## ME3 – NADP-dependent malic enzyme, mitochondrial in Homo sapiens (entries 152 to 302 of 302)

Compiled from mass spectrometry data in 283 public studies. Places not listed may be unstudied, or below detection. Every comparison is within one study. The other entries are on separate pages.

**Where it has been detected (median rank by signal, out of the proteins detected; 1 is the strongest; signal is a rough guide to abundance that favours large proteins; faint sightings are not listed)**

liver endothelial cells: rank 3900 of 8400 (1 study)
iPSC-derived retinal pigment epithelium: rank 3700 of 7600 (1 study)
proximal tubular epithelial cells: rank 3400 of 6400 (1 study)
DLD-1 cells: rank 4000 of 8900 (3 studies, 3600 to 5000)
cardiac endothelial cells: rank 4000 of 8400 (1 study)
colorectal adenoma: rank 3500 of 6300 (2 studies, 3200 to 3900)
aortic endothelial cells: rank 4100 of 8600 (1 study)
vertebra bone marrow: rank 3300 of 5400 (1 study)
cultured cancer cells: rank 4100 of 8300 (1 study)
brain endothelial cells: rank 4200 of 8500 (1 study)
breast tumor: rank 3500 of 5800 (2 studies, 3000 to 3900)
KM12C cells: rank 3800 of 6800 (1 study)
AGS cells: rank 3300 of 5200 (2 studies, 3300 to 3400)
ovarian tumor: rank 4400 of 8900 (1 study)
dermal fibroblasts: rank 3800 of 6400 (3 studies, 3500 to 3800)
colorectal cancer organoids: rank 3700 of 6300 (2 studies, 3600 to 3900)
CD4+ T cells: rank 4100 of 7700 (1 study)
bladder cancer cell lines: rank 3300 of 4900 (1 study)
Merkel cell carcinoma xenograft tumor (Homo sapiens with Mus musculus): rank 4900 of 11000 (1 study)
iPSC-derived neural cells: rank 4300 of 8300 (1 study)
dermal lymphatic endothelial cells: rank 3200 of 4600 (1 study)
SW620 cells: rank 3900 of 6800 (1 study)
RKO cells: rank 4000 of 7000 (3 studies, 3200 to 4100)
exocrine pancreas: rank 4000 of 6700 (1 study)
glioblastoma: rank 4400 of 8300 (2 studies, 3600 to 5300)
COR-L24 cells: rank 4500 of 8500 (1 study)
KM12L4a cells: rank 3700 of 5600 (1 study)
PEO1 cells: rank 3900 of 6300 (1 study)
KM12SM cells: rank 4000 of 6700 (1 study)
OVCAR-3 cells: rank 4700 of 8700 (2 studies, 4300 to 5000)
hepatic stellate cells: rank 4000 of 6400 (1 study)
intestinal organoid monolayers (Homo sapiens with microbial community): rank 4000 of 6300 (1 study)
urothelial cells: rank 4400 of 7500 (1 study)
DKFZ-BT66 cells: rank 3900 of 5700 (1 study)
urothelial cells (Homo sapiens with BK polyomavirus): rank 4400 of 7500 (1 study)
HCCLM3 cells: rank 3900 of 5800 (1 study)
iPSC-derived cardiomyocytes: rank 4100 of 6300 (2 studies, 3800 to 4400)
CD34+ hematopoietic stem/progenitor cells: rank 4300 of 7000 (1 study)
liver sinusoidal endothelial cells: rank 4300 of 6800 (1 study)
LS180 cells: rank 5400 of 11000 (1 study)
SET-2 cells: rank 4000 of 5900 (1 study)
HT-29 cells: rank 5100 of 9400 (2 studies, 4900 to 5300)
iPSC-derived myoblasts: rank 4000 of 5700 (1 study)
U937 cells: rank 4300 of 6400 (1 study)
Calu-3 cells (Homo sapiens with Severe acute respiratory syndrome coronavirus 2): rank 4600 of 7400 (2 studies, 4200 to 5000)
A549-ACE2 cells (Homo sapiens with Severe acute respiratory syndrome coronavirus 2): rank 4200 of 6300 (1 study)
embryoid bodies: rank 4600 of 7200 (1 study)
embryonic stem cells: rank 5200 of 9300 (2 studies, 5000 to 5300)
liver spheroids: rank 4100 of 5900 (1 study)
A549-ACE2 cells: rank 4300 of 6300 (1 study)
SW480 cells: rank 4900 of 8000 (2 studies, 4800 to 5100)
glioma stem cells: rank 4700 of 7000 (1 study)
placenta barrier model: rank 4700 of 7000 (1 study)
prostate cancer organoids: rank 4800 of 7100 (1 study)
Calu-3 cells: rank 4900 of 7400 (1 study)
Caco-2 cells: rank 4800 of 7100 (2 studies, 4500 to 5100)
SH-SY5Y cells: rank 5500 of 9400 (3 studies, 3300 to 6200)
HFFF2 cells (Homo sapiens with Human betaherpesvirus 5): rank 4700 of 6800 (1 study)
colorectal tumor: rank 5900 of 10000 (1 study)
Caco-2 cells (Homo sapiens with Severe acute respiratory syndrome coronavirus 2): rank 5100 of 7400 (1 study)
HFFF-TERT fibroblasts (Homo sapiens with Human betaherpesvirus 5): rank 5200 of 7800 (1 study)
KYSE-270 cells: rank 5500 of 8300 (1 study)
MDA-MB-468 cells: rank 6500 of 11000 (1 study)
head and neck squamous cell carcinoma tumor: rank 6400 of 9200 (1 study)

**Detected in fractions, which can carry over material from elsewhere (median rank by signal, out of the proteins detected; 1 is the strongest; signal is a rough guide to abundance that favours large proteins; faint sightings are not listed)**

angular gyrus, Sarkosyl-soluble fraction: rank 150 of 4000 (1 study)
cerebral cortex, synaptoneurosomes: rank 320 of 5400 (1 study)
substantia nigra, synaptosomes: rank 150 of 1100 (1 study)
hippocampus, lysis buffer extract: rank 360 of 4300 (1 study)
angular gyrus, sarkosyl-insoluble fraction: rank 580 of 7500 (1 study)
hippocampus, RIPA buffer extract: rank 450 of 4200 (1 study)
spinal cord, synaptoneurosomes: rank 560 of 5500 (1 study)
Brodmann area 39 cortex, sarkosyl-insoluble fraction: rank 290 of 1200 (1 study)
frontal cortex, aggregate-depleted supernatant: rank 350 of 1500 (1 study)
brain white matter, myelin: rank 770 of 4600 (1 study)
retina, lysis buffer extract: rank 830 of 4400 (1 study)
retina, RIPA buffer extract: rank 860 of 4600 (1 study)
engineered vascular tissue, soluble extract: rank 1900 of 8100 (1 study)

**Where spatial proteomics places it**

mitochondrion: NCI-H1975 cells, MRC-5 cells, iNeurons, A549 cells
nucleus (UniProt gives mitochondrion): NCI-H2009 cells, NCI-H727 cells

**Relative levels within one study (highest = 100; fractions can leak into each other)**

pleura cancer cell lines 100, biliary tract cancer cell lines 57, pancreas cancer cell lines 47, stomach cancer cell lines 41, down to endometrium cancer cell lines 11
MDA-MB-231 cells 100, MDA-MB-468 cells 67, HCC1937 cells 58, MDA-MB-453 cells 56, down to HCC2157 cells 38
foreskin fibroblasts 100, embryoid bodies 29, induced pluripotent stem cells 17
RKO cells 100, HT-29 cells 26, induced pluripotent stem cells 18
embryoid bodies 100, foreskin fibroblasts 49, embryonic stem cells 30
ME-1 cells 100, HL-60 cells 44, SET-2 cells 21, KG-1a cells 9, down to OCI-AML5 cells 5
COG-LL-394h cells 100, NALM-16 cells 68, TMD5 cells 61, NALL-1 cells 61, down to P12-ICHIKAWA cells 10
SU.86.86 cells 100, COR-L24 cells 55, KYSE-270 cells 35
HUVEC 100, iPSC-derived endothelial cells 49
adipocytes 100, white adipose tissue 48, stromal vascular fraction 36
RPE1 cells 100, HCT116 cells 39, HEK293T cells 8, U2OS cells 4
astrocytes 100, GIN31 cells 66, GIN28 cells 65
astrocytes membranes 100, GIN28 cells membranes 59, GIN31 cells membranes 47
fractions of MDA-MB-231 cells: motile vesicles 100, blebbisomes 48, large extracellular vesicles 27

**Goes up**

human ASC/TERT1 adipose-derived mesenchymal stem cells carrying an empty vector; osteogenic induction for 14 days vs growth medium (day 0), mock control cells: 2.3-fold (n=3)
human ASC/TERT1 adipose-derived mesenchymal stem cells carrying a control shRNA vector; osteogenic induction for 14 days vs growth medium (day 0), control shRNA cells: 2.2-fold (n=3)
10-week cortical organoids differentiated from human induced pluripotent stem cells vs human induced pluripotent stem cells (UCLiOO017-A-1 line); cortical organoids (IDMA medium) vs undifferentiated iPSCs: quantified only in IDMA organoid (n=3)
10-week cortical organoids differentiated from human induced pluripotent stem cells vs human induced pluripotent stem cells (UCLiOO017-A-1 line); cortical organoids (BrainPhys medium) vs undifferentiated iPSCs: quantified only in BrainPhys organoid (n=3)
adipocytes differentiated in culture from stromal vascular fraction cells of human subcutaneous adipose tissue; rosiglitazone vs solvent control: 4.8-fold (n=7)
embryoid bodies differentiated from human H9 embryonic stem cells vs human H9 embryonic stem cells; embryoid body differentiation vs undifferentiated stem cells: 3.3-fold (n=3)
laser-microdissected epithelial cells from human fallopian tube lesions and high-grade serous carcinoma; STIL vs FOXJ1-negative epithelium: 1.8-fold (n=8)
laser-microdissected epithelial cells from human fallopian tube lesions and high-grade serous carcinoma; p53 signature vs FOXJ1-negative epithelium: 1.9-fold (n=5)
human HCC827 lung adenocarcinoma cells; gefitinib-resistant HCC827/GR vs parental HCC827: 2.1-fold (n=3)
human hiPSC-derived Ngn2-induced neurons vs human hiPSCs; Ngn2-induced neurons (18 days) vs hiPSCs: quantified only in iN neurons (n=2)
H9 human embryonic stem cells differentiating into induced neurons by NGN2 induction; day 1 vs day 0 of neuronal differentiation: 1.7-fold (n=2)
H9 human embryonic stem cells differentiating into induced neurons by NGN2 induction; day 2 vs day 0 of neuronal differentiation: 2.5-fold (n=2)
H9 human embryonic stem cells differentiating into induced neurons by NGN2 induction; day 4 vs day 0 of neuronal differentiation: 2.4-fold (n=2)
H9 human embryonic stem cells differentiating into induced neurons by NGN2 induction; day 6 vs day 0 of neuronal differentiation: 2-fold (n=2); this study has 3 more such comparisons
human iPSC-derived NGN2-induced glial-free excitatory neurons (igNeurons) differentiated from iPSCs; 9 days of differentiation vs undifferentiated iPSCs: quantified only in Day 9 (n=3)
human iPSC-derived NGN2-induced glial-free excitatory neurons (igNeurons) differentiated from iPSCs; day 40 neurons vs undifferentiated iPSCs: quantified only in Day 40 (n=3)
human iPSC-derived cells carrying doxycycline-inducible NGN2, cultured feeder-free; day 7 of neuronal induction vs undifferentiated iPSCs: 1.7-fold (n=3)
human iPSC-derived cells carrying doxycycline-inducible NGN2, cultured feeder-free; day 14 of neuronal induction vs undifferentiated iPSCs: 1.6-fold (n=3)
human iPSC-derived cardiomyocytes; day 60 vs day 5 of maturation, wild type: 190-fold (n=3)
human iPSC-derived cardiomyocytes; day 60 vs day 5 of maturation, cTnC D65A mutant: 43-fold (n=3)
human KOLF2.1J iPSCs differentiated into neurons in culture; day 3 of neuronal differentiation vs undifferentiated iPSCs: quantified only in day 3 (n=5)
human KOLF2.1J iPSCs differentiated into neurons in culture; day 10 of neuronal differentiation vs undifferentiated iPSCs: quantified only in day 10 (n=5)
human KOLF2.1J iPSCs differentiated into neurons in culture; day 14 of neuronal differentiation vs undifferentiated iPSCs: quantified only in day 14 (n=5)
human KOLF2.1J iPSCs differentiated into neurons in culture; day 21 of neuronal differentiation vs undifferentiated iPSCs: quantified only in day 21 (n=5)
human KOLF2.1J iPSCs differentiated into neurons in culture; day 28 of neuronal differentiation vs undifferentiated iPSCs: quantified only in day 28 (n=5)
human LM3 hepatocellular carcinoma cells; MALAT1 knockdown vs negative control: quantified only in MALAT1 knockdown (n=3)
human PaTu-8902 pancreatic cancer cells; 5 uM brequinar (7 days) vs DMSO: 1.4-fold (n=3)
human PaTu-8988T pancreatic cancer cells; 5 uM brequinar (24 h) vs DMSO: 1.6-fold (n=3)
in vitro differentiated human SGBS adipocytes; rosiglitazone vs DMSO (8 days): 1.5-fold (n=3)
human SH-SY5Y neuroblastoma cells; differentiation for 10 days vs undifferentiated, wild type: 1.9-fold (n=3)
vastus lateralis skeletal muscle of adult men; long-term endurance training vs untrained, in men: 1.4-fold (n=9)
human SK-HEP-1 hepatocellular carcinoma cells; 3D culture vs 2D culture: 1.9-fold (n=4)
patient-derived SU-DIPGXIII diffuse midline glioma cells; FB23-2 (8 µM, 24 h) vs DMSO: 3.6-fold (n=3)
formalin-fixed paraffin-embedded testis biopsies from men with azoospermia; Sertoli cell only syndrome vs obstructive azoospermia with normal spermatogenesis: 2.2-fold (n=9)
human U937 promonocytic cells; DON vs untreated: 1.3-fold (n=3)

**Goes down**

human pluripotent stem cell-derived cardiac organoids (DM-matured) with corrected DSP gene; INCB054329 vs vehicle in DSP-corrected organoids: 1.9-fold (n=4)
differentiated epithelial cells of human colon organoids grown in vitro vs stem cells of human colon organoids grown in vitro; differentiated cells vs stem cells: 1.7-fold (n=3)
colorectal carcinoma tissue vs colorectal adenoma tissue; colorectal cancer vs adenoma: 1.5-fold (n=30)
patient-derived GNS166 glioma stem cells cultured as adherent neural stem cell cultures; 5 µM FRB56 vs untreated: 1.7-fold (n=4)
CD34-positive hematopoietic stem cells from mobilized peripheral blood of healthy donors, expanded in vitro; 14 days on 2D polystyrene vs day 0: 1.9-fold (n=4)
CD34-positive hematopoietic stem cells from mobilized peripheral blood of healthy donors, expanded in vitro; 14 days on 3D PDMS scaffolds vs day 0: 2.7-fold (n=4)
human induced pluripotent stem cells 201B7 vs human dermal fibroblasts HDF1388 in culture; iPSC 201B7 vs parental dermal fibroblasts: quantified only in Fibroblasts (n=3)
early-stage non-small cell lung cancer tumours; squamous cell carcinoma vs adenocarcinoma: 1.5-fold (n=32)
human OCI-Ly18 diffuse large B cell lymphoma cells; DOT1L inhibitor plus EZH2 inhibitor vs DMSO: 1.7-fold (n=4)
formalin-fixed paraffin-embedded pancreas tissue from people; acinar cell carcinoma vs normal: 2.6-fold (n=9)
human induced pluripotent stem cell-derived retinal pigment epithelium monolayers; 48 h after enzymatic dissociation vs undissociated monolayer: 1.4-fold (n=3)
human RPE1 cells arrested in G1 with palbociclib; palbociclib alone (enlarged) vs palbociclib plus Torin1 for 6 days: 1.4-fold (n=3)
tissue-engineered human veins; reconditioning with whole blood vs decellularized: 1.7-fold (n=15)
human WERI-RB1 retinoblastoma cells; etoposide-resistant WERI-ETOR vs parental WERI-RB1: 1.7-fold (n=5)

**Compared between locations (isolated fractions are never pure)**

Homo sapiens; primary adipocytes vs stromal vascular fraction: 2.8-fold higher (n=7)
extracellular vesicles isolated by density gradient from postmortem brain tissue of individuals with Alzheimer's disease; density fraction 4 (endo-lysosomal-enriched EVs) vs fraction 1 (plasma membrane-enriched EVs): 1.5-fold lower (n=8)
extracellular vesicles isolated by density gradient from postmortem brain tissue of individuals with Alzheimer's disease; density fraction 7 (mitochondria-enriched EVs) vs fraction 4 (endo-lysosomal-enriched EVs): 3.3-fold higher (n=8)
cortical brain tissue of healthy adult humans; isolated cerebral vessels vs bulk cortical tissue: 4.5-fold lower (n=4)
Homo sapiens; fibroblasts vs iPSCs: 5.4-fold higher (n=3)
Homo sapiens; foreskin fibroblasts vs H9 embryonic stem cells: 1.6-fold higher (n=3)
Homo sapiens; HLE cells vs PH5CH hepatocytes: 2.3-fold higher (n=3)
Homo sapiens; RKO cells vs iPSCs: 5.7-fold higher (n=3)
laser-microdissected formalin-fixed post-mortem human brain tissue; white matter vs cortex in control brain: 3.8-fold lower (n=3)